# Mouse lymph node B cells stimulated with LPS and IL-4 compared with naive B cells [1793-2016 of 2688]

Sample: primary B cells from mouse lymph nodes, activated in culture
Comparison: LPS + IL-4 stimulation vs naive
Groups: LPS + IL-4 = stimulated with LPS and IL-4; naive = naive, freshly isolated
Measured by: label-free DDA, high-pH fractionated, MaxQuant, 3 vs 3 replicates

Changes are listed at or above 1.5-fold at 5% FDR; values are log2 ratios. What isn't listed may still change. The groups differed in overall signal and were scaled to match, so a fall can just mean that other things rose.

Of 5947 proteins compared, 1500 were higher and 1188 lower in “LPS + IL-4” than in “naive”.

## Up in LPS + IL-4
Hsp90ab1 (Heat shock protein HSP 90-beta); +1.3, 3/3 agree, q=1e-05
Wdr4 (tRNA (guanine-N(7)-)-methyltransferase non-catalytic subunit WDR4); +1.3, 3/3 agree, q=0.002
Nmt1 (Glycylpeptide N-tetradecanoyltransferase 1); +1.3, 3/3 agree, q=7e-05
Trap1 (Heat shock protein 75 kDa, mitochondrial); +1.3, 3/3 agree, q=0.0002
Krr1 (KRR1 small subunit processome component homolog); +1.3, 3/3 agree, q=0.0007
Nt5c2 (Cytosolic purine 5'-nucleotidase); +1.3, 3/3 agree, q=0.002
Rpl17 (Large ribosomal subunit protein uL22); +1.3, 3/3 agree, q=2e-05
Fbxo28 (F-box only protein 28); +1.3, 3/3 agree, q=0.02
Eprs1 (Bifunctional glutamate/proline--tRNA ligase); +1.3, 3/3 agree, q=4e-05
Ppid (Peptidyl-prolyl cis-trans isomerase D); +1.3, 3/3 agree, q=0.0001
Ddx50 (ATP-dependent RNA helicase DDX50); +1.3, 3/3 agree, q=0.002
Qtrt1 (Queuine tRNA-ribosyltransferase catalytic subunit 1); +1.3, 3/3 agree, q=0.006
Phip (PH-interacting protein); +1.3, 3/3 agree, q=0.0002
Rbm34 (RNA-binding protein 34); +1.3, 3/3 agree, q=0.002
Gnl3l (Guanine nucleotide-binding protein-like 3-like protein); +1.3, 3/3 agree, q=0.003
Fxr2 (RNA-binding protein FXR2); +1.3, 3/3 agree, q=0.002
Bysl (Bystin); +1.3, 3/3 agree, q=0.0003
Ogfr (Opioid growth factor receptor); +1.3, 3/3 agree, q=0.0004
Rps25 (Small ribosomal subunit protein eS25); +1.3, 3/3 agree, q=0.0001
Anapc1 (Anaphase-promoting complex subunit 1); +1.3, 3/3 agree, q=0.002
Get4 (Golgi to ER traffic protein 4 homolog); +1.3, 3/3 agree, q=0.003
Rbm42 (RNA-binding protein 42); +1.3, 3/3 agree, q=0.005
Eif2a (Eukaryotic translation initiation factor 2A); +1.3, 3/3 agree, q=0.0001
Rps3 (Small ribosomal subunit protein uS3); +1.3, 3/3 agree, q=4e-05
Eif2s2 (Eukaryotic translation initiation factor 2 subunit 2); +1.3, 3/3 agree, q=3e-05
Pef1 (Peflin); +1.3, 3/3 agree, q=0.02
Rpl35a (Large ribosomal subunit protein eL33); +1.3, 3/3 agree, q=3e-05
Sypl1 (Synaptophysin-like protein 1); +1.3, 3/3 agree, q=0.0002
Hsph1 (Heat shock protein 105 kDa); +1.3, 3/3 agree, q=3e-05
Timmdc1 (Complex I assembly factor TIMMDC1, mitochondrial); +1.3, 3/3 agree, q=0.02
Usp16 (Ubiquitin carboxyl-terminal hydrolase 16); +1.3, 3/3 agree, q=0.006
Nvl (Nuclear valosin-containing protein-like); +1.3, 3/3 agree, q=0.0002
Dap3 (Small ribosomal subunit protein mS29); +1.3, 3/3 agree, q=0.001
Gfpt1 (Glutamine--fructose-6-phosphate aminotransferase [isomerizing] 1); +1.3, 3/3 agree, q=0.0007
Satb1 (DNA-binding protein SATB1); +1.3, 3/3 agree, q=0.0005
Actr6 (Actin-related protein 6); +1.3, 3/3 agree, q=0.05
Kpna6 (Importin subunit alpha-7); +1.3, 3/3 agree, q=0.0006
Mrpl24 (Large ribosomal subunit protein uL24m); +1.2, 3/3 agree, q=0.003
Naa35 (N-alpha-acetyltransferase 35, NatC auxiliary subunit); +1.2, 3/3 agree, q=0.006
Nt5dc3 (5'-nucleotidase domain-containing protein 3); +1.2, 3/3 agree, q=0.05
Nol10 (Nucleolar protein 10); +1.2, 3/3 agree, q=0.0004
Eef1b (Elongation factor 1-beta); +1.2, 3/3 agree, q=0.0003
Zc3h15 (Zinc finger CCCH domain-containing protein 15); +1.2, 3/3 agree, q=0.0007
Itm2b (Integral membrane protein 2B); +1.2, 3/3 agree, q=0.04
Dcaf1 (DDB1- and CUL4-associated factor 1); +1.2, 3/3 agree, q=0.001
Ubr7 (Putative E3 ubiquitin-protein ligase UBR7); +1.2, 3/3 agree, q=0.003
Rftn1 (Raftlin); +1.2, 3/3 agree, q=0.0009
Zc3h7a (Zinc finger CCCH type containing 7 A); +1.2, 3/3 agree, q=0.03
Rpl27a (Large ribosomal subunit protein uL15); +1.2, 3/3 agree, q=7e-05
Lpcat3 (Lysophospholipid acyltransferase 5); +1.2, 3/3 agree, q=0.009
Eif3a (Eukaryotic translation initiation factor 3 subunit A); +1.2, 3/3 agree, q=3e-05
Pih1d1 (PIH1 domain-containing protein 1); +1.2, 3/3 agree, q=0.01
Hspa13 (Heat shock 70 kDa protein 13); +1.2, 3/3 agree, q=0.03
Ezh2 (Histone-lysine N-methyltransferase EZH2); +1.2, 3/3 agree, q=0.01
Ddx51 (ATP-dependent RNA helicase DDX51); +1.2, 3/3 agree, q=0.001
Eef2 (Elongation factor 2); +1.2, 3/3 agree, q=2e-05
Tbrg4 (FAST kinase domain-containing protein 4); +1.2, 3/3 agree, q=0.007
Irgm1 (Immunity-related GTPase family M protein 1); +1.2, 3/3 agree, q=0.0004
Eif2s1 (Eukaryotic translation initiation factor 2 subunit 1); +1.2, 3/3 agree, q=2e-05
Rttn (Rotatin); +1.2, 3/3 agree, q=0.04
Rpl32 (Large ribosomal subunit protein eL32); +1.2, 3/3 agree, q=0.009
Slirp (SRA stem-loop-interacting RNA-binding protein, mitochondrial); +1.2, 3/3 agree, q=0.02
Kri1 (Protein KRI1 homolog); +1.2, 3/3 agree, q=0.003
Abce1 (ATP-binding cassette sub-family E member 1); +1.2, 3/3 agree, q=0.0001
Custos (Protein CUSTOS); +1.2, 3/3 agree, q=0.005
Eif2b4 (Translation initiation factor eIF2B subunit delta); +1.2, 3/3 agree, q=0.0002
Mia3 (Transport and Golgi organization protein 1 homolog); +1.2, 3/3 agree, q=0.001
Ncl (Nucleolin); +1.2, 3/3 agree, q=1e-05
Pals2 (Protein PALS2); +1.2, 3/3 agree, q=0.009
Eef1a1 (Elongation factor 1-alpha 1); +1.2, 3/3 agree, q=3e-05
Rab35 (Ras-related protein Rab-35); +1.2, 3/3 agree, q=0.0005
Mbd3 (Methyl-CpG-binding domain protein 3); +1.2, 3/3 agree, q=0.008
Gmps (GMP synthase [glutamine-hydrolyzing]); +1.2, 3/3 agree, q=0.0002
Nup133 (Nuclear pore complex protein Nup133); +1.2, 3/3 agree, q=0.0003
Cyp20a1 (Cytochrome P450 20A1); +1.2, 3/3 agree, q=0.007
Eif1 (Eukaryotic translation initiation factor 1); +1.2, 3/3 agree, q=0.0004
Q3U6N9 (UPF0488 protein C8orf33 homolog); +1.2, 3/3 agree, q=0.02
Mthfd1 (C-1-tetrahydrofolate synthase, cytoplasmic); +1.2, 3/3 agree, q=4e-05
Lias (Lipoyl synthase, mitochondrial); +1.2, 3/3 agree, q=0.03
Ngdn (Neuroguidin); +1.2, 3/3 agree, q=0.0009
Mrpl48 (Large ribosomal subunit protein mL48); +1.2, 3/3 agree, q=0.008
Mrpl17 (Large ribosomal subunit protein bL17m); +1.2, 3/3 agree, q=0.03
Parl (Presenilin-associated rhomboid-like protein, mitochondrial); +1.2, 3/3 agree, q=0.05
Tmed8 (Protein TMED8); +1.2, 3/3 agree, q=0.008
Usp10 (Ubiquitin carboxyl-terminal hydrolase 10); +1.2, 3/3 agree, q=0.0008
Rps14 (Small ribosomal subunit protein uS11); +1.2, 3/3 agree, q=2e-05
Fnta (Protein farnesyltransferase/geranylgeranyltransferase type-1 subunit alpha); +1.2, 3/3 agree, q=0.02
Phrf1 (PHD and RING finger domain-containing protein 1); +1.2, 3/3 agree, q=0.03
Armc6 (Armadillo repeat-containing protein 6); +1.2, 3/3 agree, q=0.01
Eif3c (Eukaryotic translation initiation factor 3 subunit C); +1.2, 3/3 agree, q=0.0003
Shkbp1 (SH3KBP1-binding protein 1); +1.2, 3/3 agree, q=0.03
Psmg2 (Proteasome assembly chaperone 2); +1.2, 3/3 agree, q=0.03
Cdk2 (Cyclin-dependent kinase 2); +1.2, 3/3 agree, q=0.002
Trim14 (Tripartite motif-containing protein 14); +1.2, 3/3 agree, q=0.002
Pus1 (Pseudouridylate synthase 1 homolog); +1.2, 3/3 agree, q=0.001
Eif3b (Eukaryotic translation initiation factor 3 subunit B); +1.2, 3/3 agree, q=4e-05
Rexo2 (Oligoribonuclease, mitochondrial); +1.2, 3/3 agree, q=0.001
Pex14 (Peroxisomal membrane protein PEX14); +1.2, 3/3 agree, q=0.003
Xpo4 (Exportin-4); +1.2, 3/3 agree, q=0.005
Emc10 (ER membrane protein complex subunit 10); +1.2, 3/3 agree, q=0.03
Pus10 (tRNA pseudouridine synthase Pus10); +1.2, 3/3 agree, q=0.008
Mrps26 (Small ribosomal subunit protein mS26); +1.2, 3/3 agree, q=0.004
Dph2 (2-(3-amino-3-carboxypropyl)histidine synthase subunit 2); +1.2, 3/3 agree, q=0.01
Mrpl47 (Large ribosomal subunit protein uL29m); +1.2, 3/3 agree, q=0.03
Skic2 (Superkiller complex protein 2); +1.2, 3/3 agree, q=0.006
Nepro (Nucleolus and neural progenitor protein); +1.2, 3/3 agree, q=0.05
Mrpl11 (Large ribosomal subunit protein uL11m); +1.2, 3/3 agree, q=0.002
Gcn1 (Stalled ribosome sensor GCN1); +1.2, 3/3 agree, q=4e-05
Adam10 (Disintegrin and metalloproteinase domain-containing protein 10); +1.2, 3/3 agree, q=0.001
Rps6 (Small ribosomal subunit protein eS6); +1.2, 3/3 agree, q=3e-05
Prrc2a (Protein PRRC2A); +1.1, 3/3 agree, q=0.0003
Rps4x (Small ribosomal subunit protein eS4); +1.1, 3/3 agree, q=3e-05

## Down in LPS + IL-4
Glud1 (Glutamate dehydrogenase 1, mitochondrial); -0.9, 3/3 agree, q=0.0002
Ago2 (Protein argonaute-2); -0.9, 3/3 agree, q=0.0003
Rasa3 (Ras GTPase-activating protein 3); -0.9, 3/3 agree, q=0.0004
Pik3cd (Phosphatidylinositol 4,5-bisphosphate 3-kinase catalytic subunit delta isoform); -0.9, 3/3 agree, q=0.004
Eno1 (Alpha-enolase); -0.9, 3/3 agree, q=0.0003
Smap (Small acidic protein); -0.9, 3/3 agree, q=0.004
Acap1 (Arf-GAP with coiled-coil, ANK repeat and PH domain-containing protein 1); -0.9, 3/3 agree, q=0.0003
Sephs1 (Selenide, water dikinase 1); -0.9, 3/3 agree, q=0.0007
Zmynd11 (Zinc finger MYND domain-containing protein 11); -0.9, 3/3 agree, q=0.01
Ap1g2 (AP-1 complex subunit gamma-like 2); -0.9, 3/3 agree, q=0.002
Rpia (Ribose-5-phosphate isomerase); -0.9, 3/3 agree, q=0.001
Smc1a (Structural maintenance of chromosomes protein 1A); -0.9, 3/3 agree, q=0.0001
Taf6 (Transcription initiation factor TFIID subunit 6); -0.9, 3/3 agree, q=0.007
Uba7 (Ubiquitin-like modifier-activating enzyme 7); -0.9, 3/3 agree, q=0.0006
Tnks1bp1 (182 kDa tankyrase-1-binding protein); -0.9, 3/3 agree, q=0.005
Men1 (Menin); -0.9, 3/3 agree, q=0.007
Tra2b (Transformer-2 protein homolog beta); -0.9, 3/3 agree, q=0.0002
Pml (Protein PML); -0.9, 3/3 agree, q=0.001
Znf706 (Zinc finger protein 706); -0.9, 3/3 agree, q=0.001
Stk26 (Serine/threonine-protein kinase 26); -0.9, 3/3 agree, q=0.003
Lancl1 (Glutathione S-transferase LANCL1); -0.9, 3/3 agree, q=0.02
Bpnt1 (3'(2'),5'-bisphosphate nucleotidase 1); -0.9, 3/3 agree, q=0.002
Tmem109 (Voltage-gated monoatomic cation channel TMEM109); -0.9, 2/2 agree, q=0.05
Pde2a (cGMP-dependent 3',5'-cyclic phosphodiesterase); -0.9, 3/3 agree, q=0.009
Ptprc (Receptor-type tyrosine-protein phosphatase C); -0.9, 3/3 agree, q=5e-05
Aco1 (Cytoplasmic aconitate hydratase); -0.9, 3/3 agree, q=0.003
Ezr (Ezrin); -0.9, 3/3 agree, q=7e-05
Slc25a12 (Electrogenic aspartate/glutamate antiporter SLC25A12, mitochondrial); -0.9, 3/3 agree, q=0.0001
Gimap9 (GTPase IMAP family member 9); -0.9, 3/3 agree, q=0.0003
Ggps1 (Geranylgeranyl pyrophosphate synthase); -0.9, 3/3 agree, q=0.05
Ptprcap (Protein tyrosine phosphatase receptor type C-associated protein); -0.9, 3/3 agree, q=0.03
Trim65 (E3 ubiquitin-protein ligase TRIM65); -0.9, 3/3 agree, q=0.03
Erp29 (Endoplasmic reticulum resident protein 29); -0.9, 3/3 agree, q=0.0009
Aamdc (Mth938 domain-containing protein); -0.9, 3/3 agree, q=0.02
Trappc8 (Trafficking protein particle complex 8); -0.9, 3/3 agree, q=0.003
Amdhd2 (N-acetylglucosamine-6-phosphate deacetylase); -0.9, 3/3 agree, q=0.01
Cmpk1 (UMP-CMP kinase); -0.9, 3/3 agree, q=0.0003
Atp5mf (ATP synthase F(0) complex subunit f, mitochondrial); -0.9, 3/3 agree, q=0.0004
Brd3 (Bromodomain-containing protein 3); -0.9, 3/3 agree, q=0.01
Coro7 (Coronin-7); -0.9, 3/3 agree, q=0.0002
Tcea1 (Transcription elongation factor A protein 1); -0.9, 3/3 agree, q=0.0007
Nudt21 (Cleavage and polyadenylation specificity factor subunit 5); -0.9, 3/3 agree, q=0.0009
Myh9 (Myosin-9); -0.9, 3/3 agree, q=7e-05
Atp2a3 (Sarcoplasmic/endoplasmic reticulum calcium ATPase 3); -0.9, 3/3 agree, q=0.0006
Arhgdib (Rho GDP-dissociation inhibitor 2); -0.9, 3/3 agree, q=0.0004
Wdr1 (WD repeat-containing protein 1); -0.9, 3/3 agree, q=0.0001
Brd4 (Bromodomain-containing protein 4); -0.9, 3/3 agree, q=0.0005
Plpbp (Pyridoxal phosphate homeostasis protein); -0.9, 3/3 agree, q=0.008
Cab39 (Calcium-binding protein 39); -0.9, 3/3 agree, q=0.006
Zcchc8 (Zinc finger CCHC domain-containing protein 8); -0.9, 3/3 agree, q=0.01
Gmeb2 (Glucocorticoid modulatory element-binding protein 2); -0.9, 3/3 agree, q=0.008
Bank1 (B-cell scaffold protein with ankyrin repeats); -0.9, 3/3 agree, q=0.0003
Ada (Adenosine deaminase); -0.9, 3/3 agree, q=0.02
Selenoo (Protein adenylyltransferase SelO, mitochondrial); -0.9, 3/3 agree, q=0.02
Ostf1 (Osteoclast-stimulating factor 1); -0.9, 3/3 agree, q=0.0009
Plec (Plectin); -0.9, 3/3 agree, q=0.0004
Pik3r4 (Phosphoinositide 3-kinase regulatory subunit 4); -0.9, 3/3 agree, q=0.0006
Zyx (Zyxin); -0.9, 3/3 agree, q=0.04
Ccar2 (Cell cycle and apoptosis regulator protein 2); -0.9, 3/3 agree, q=0.002
Slc25a11 (Mitochondrial 2-oxoglutarate/malate carrier protein); -0.9, 3/3 agree, q=0.01
Chkb (Choline/ethanolamine kinase); -0.9, 3/3 agree, q=0.03
Tbc1d8b (TBC1 domain family member 8B); -0.9, 3/3 agree, q=0.05
Nherf1 (Na(+)/H(+) exchange regulatory cofactor NHE-RF1); -0.9, 3/3 agree, q=0.0006
Ddx17 (Probable ATP-dependent RNA helicase DDX17); -0.9, 3/3 agree, q=0.0001
Prpsap1 (Phosphoribosyl pyrophosphate synthase-associated protein 1); -0.9, 3/3 agree, q=0.01
Ciz1 (CDKN1A interacting zinc finger protein 1); -0.9, 3/3 agree, q=0.03
Hs1bp3 (HCLS1-binding protein 3); -0.8, 3/3 agree, q=0.04
Actr1a (Alpha-centractin); -0.8, 3/3 agree, q=0.01
Nedd1 (Protein NEDD1); -0.8, 3/3 agree, q=0.02
Npepl1 (Probable aminopeptidase NPEPL1); -0.8, 3/3 agree, q=0.005
Tia1 (Cytotoxic granule associated RNA binding protein TIA1); -0.8, 3/3 agree, q=0.03
Ndufb4 (NADH dehydrogenase [ubiquinone] 1 beta subcomplex subunit 4); -0.8, 3/3 agree, q=0.009
Rps6ka3 (Ribosomal protein S6 kinase alpha-3); -0.8, 3/3 agree, q=0.0004
Tle3 (Transducin-like enhancer protein 3); -0.8, 3/3 agree, q=0.01
Terf1 (Telomeric repeat-binding factor 1); -0.8, 3/3 agree, q=0.05
Hnrnpu (Heterogeneous nuclear ribonucleoprotein U); -0.8, 3/3 agree, q=0.0007
Stx7 (Syntaxin-7); -0.8, 3/3 agree, q=0.001
H2bc18 (Histone H2B type 2-B); -0.8, 3/3 agree, q=0.006
Rraga (Ras-related GTP-binding protein A); -0.8, 3/3 agree, q=0.003
Hibch (3-hydroxyisobutyryl-CoA hydrolase, mitochondrial); -0.8, 3/3 agree, q=0.001
Bacc1 (BPTF-associated chromatin complex component 1); -0.8, 3/3 agree, q=0.001
Hnrnpul1 (Heterogeneous nuclear ribonucleoprotein U-like protein 1); -0.8, 3/3 agree, q=0.0002
Pcbd2 (Pterin-4-alpha-carbinolamine dehydratase 2); -0.8, 3/3 agree, q=0.04
Capza2 (F-actin-capping protein subunit alpha-2); -0.8, 3/3 agree, q=0.002
Strn3 (Striatin-3); -0.8, 3/3 agree, q=0.02
Nsmce3 (Non-structural maintenance of chromosomes element 3 homolog); -0.8, 3/3 agree, q=0.03
Nt5c (5'(3')-deoxyribonucleotidase, cytosolic type); -0.8, 3/3 agree, q=0.003
Tpm3 (Tropomyosin alpha-3 chain); -0.8, 3/3 agree, q=0.0003
Ppil1 (Peptidyl-prolyl cis-trans isomerase-like 1); -0.8, 3/3 agree, q=0.001
Flna (Filamin-A); -0.8, 3/3 agree, q=7e-05
Ngly1 (Peptide-N(4)-(N-acetyl-beta-glucosaminyl)asparagine amidase); -0.8, 3/3 agree, q=0.04
Trrap (Transformation/transcription domain-associated protein); -0.8, 3/3 agree, q=0.003
Mta3 (Metastasis-associated protein MTA3); -0.8, 3/3 agree, q=0.04
Grk2 (Beta-adrenergic receptor kinase 1); -0.8, 3/3 agree, q=0.0003
Stk38 (Serine/threonine-protein kinase 38); -0.8, 3/3 agree, q=0.002
Tagln2 (Transgelin-2); -0.8, 3/3 agree, q=0.001
Myef2 (Myelin expression factor 2); -0.8, 3/3 agree, q=0.01
Ptbp3 (Polypyrimidine tract-binding protein 3); -0.8, 3/3 agree, q=0.03
Cd72 (B-cell differentiation antigen CD72); -0.8, 3/3 agree, q=0.01
Clic1 (Chloride intracellular channel protein 1); -0.8, 3/3 agree, q=0.003
Sirt1 (NAD-dependent protein deacetylase sirtuin-1); -0.8, 3/3 agree, q=0.05
Twf2 (Twinfilin-2); -0.8, 3/3 agree, q=0.004
Akr1b1 (Aldo-keto reductase family 1 member B1); -0.8, 3/3 agree, q=0.003
Crlf3 (Cytokine receptor-like factor 3); -0.8, 3/3 agree, q=0.003
Zc3h4 (Zinc finger CCCH domain-containing protein 4); -0.8, 3/3 agree, q=0.002
Dock8 (Dedicator of cytokinesis protein 8); -0.8, 3/3 agree, q=0.0002
Ppp3ca (Protein phosphatase 3 catalytic subunit alpha); -0.8, 3/3 agree, q=0.0009
U2af1 (Splicing factor U2AF 35 kDa subunit); -0.8, 3/3 agree, q=0.001
Smc3 (Structural maintenance of chromosomes protein 3); -0.8, 3/3 agree, q=0.0006
Cnn3 (Calponin-3); -0.8, 3/3 agree, q=0.0006
Lrch4 (Leucine-rich repeat and calponin homology domain-containing protein 4); -0.8, 3/3 agree, q=0.005
Dnpep (Aspartyl aminopeptidase); -0.8, 3/3 agree, q=0.0004